# APZ42_028382 (Prohibitin), Daphnia magna

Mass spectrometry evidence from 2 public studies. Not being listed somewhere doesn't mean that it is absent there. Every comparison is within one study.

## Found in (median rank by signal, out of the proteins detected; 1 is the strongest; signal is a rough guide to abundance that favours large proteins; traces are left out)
• whole organism: #230 of 2300 (1 study)
• gut: #460 of 5000 (1 study)
• whole body: #460 of 4400 (1 study)